CG31367 Uncharacterized protein, isoform C, Drosophila melanogaster

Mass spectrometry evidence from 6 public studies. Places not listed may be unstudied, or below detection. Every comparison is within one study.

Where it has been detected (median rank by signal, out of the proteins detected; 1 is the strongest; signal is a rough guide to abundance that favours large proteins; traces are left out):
* embryo	#1000 of 1600 (1 study)
* testis	#2700 of 5700 (1 study)
* prepupa	#3200 of 6900 (1 study)
* larva	#2800 of 5100 (2 studies, 2300 to 3300)

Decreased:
* dissected guts of adult female Drosophila melanogaster | P. entomophila infection (16 h) vs uninfected | 2-fold (n=5)

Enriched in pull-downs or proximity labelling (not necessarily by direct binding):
* oligo-dT polyA+ RNA pull-downs from Drosophila S2 cells | UV crosslinked vs non-crosslinked | 58-fold (n=3)
* oligo-dT polyA+ RNA pull-downs from Drosophila S2 cells | formaldehyde crosslinked vs non-crosslinked | 33-fold (n=3)